Mitochondrial outer membrane protein porin 5 (VDAC5) in Oryza sativa

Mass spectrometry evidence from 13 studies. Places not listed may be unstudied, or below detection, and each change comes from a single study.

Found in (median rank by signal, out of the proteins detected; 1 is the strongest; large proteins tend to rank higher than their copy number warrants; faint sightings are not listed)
• cultured cells [#65 of 1900 (1 study)]
• shoot (Oryza sativa with Rhizoctonia solani) [#180 of 4300 (1 study)]
• shoot [#190 of 4300 (1 study)]
• seed [#280 of 6000 (1 study)]
• leaf [#370 of 6200 (7 studies, 140 to 610)]
• leaf (Oryza sativa with Magnaporthe oryzae) [#230 of 2300 (1 study)]
• anther [#340 of 1700 (1 study)]
• seedling [#710 of 4200 (1 study)]

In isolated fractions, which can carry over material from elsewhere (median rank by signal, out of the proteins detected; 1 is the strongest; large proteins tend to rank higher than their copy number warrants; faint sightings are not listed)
• shoot, extracellular vesicles (Oryza sativa with Rhizoctonia solani) [#100 of 3300 (1 study)]
• chloroplasts, membranes [#65 of 440 (1 study)]
• shoot, extracellular vesicles [#220 of 3900 (1 study)]
• mature grain, starch granules [#230 of 1200 (1 study)]